## yceC – Stress response protein SCP2, Bacillus subtilis

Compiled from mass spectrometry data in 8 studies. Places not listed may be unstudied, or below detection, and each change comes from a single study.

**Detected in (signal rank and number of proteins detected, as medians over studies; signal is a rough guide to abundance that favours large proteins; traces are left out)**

• cultured cells | no. 240 of 1700 (7 studies, 190 to 360)
• spores | no. 990 of 1800 (1 study)

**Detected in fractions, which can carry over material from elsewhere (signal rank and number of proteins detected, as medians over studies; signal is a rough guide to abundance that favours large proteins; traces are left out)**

• cultured cells, soluble fraction | no. 260 of 1700 (1 study)

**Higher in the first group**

• 75 g/L surfactin (10 min) vs untreated — Bacillus subtilis strain 168 (KM0) cells grown in mineral salt medium — 2.5x (n=3)
• 3% ethanol (60 min) vs untreated — Bacillus subtilis PY79 wild-type cells — 6.9x (n=3)
• 3% ethanol (60 min) vs untreated, in stressosome deletion strain — Bacillus subtilis PY79 cells with clean deletion of rsbRA-rsbS and all other stressosome components — 10x (n=3)
• 3% ethanol (60 min) vs untreated, in rsbRA/rsbS stop-codon strain — Bacillus subtilis PY79 cells with stop codons in rsbRA and rsbS and deletion of other stressosome components — 6.7x (n=3)
• 30 min at 54 °C vs before heat shock, ymcA deletion — Bacillus subtilis cultures grown in LB medium at 37 °C — 1.7x (n=3)
• 60 min at 54 °C vs before heat shock, ymcA deletion — Bacillus subtilis cultures grown in LB medium at 37 °C — 1.9x (n=3)